Arabidopsis thaliana DL3551W, HAT transposon superfamily

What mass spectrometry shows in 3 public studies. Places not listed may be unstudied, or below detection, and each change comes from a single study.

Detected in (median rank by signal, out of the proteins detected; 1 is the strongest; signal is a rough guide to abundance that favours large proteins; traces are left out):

- seed	rank 2100 of 7800 (1 study)

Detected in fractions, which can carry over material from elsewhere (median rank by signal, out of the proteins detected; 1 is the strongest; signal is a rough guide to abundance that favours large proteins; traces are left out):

- seed, polysomes	rank 1600 of 6400 (1 study)

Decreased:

- whole Arabidopsis thaliana plants | var1-1 mutant vs wild type, under cold stress at 12 °C | 2× (n=3)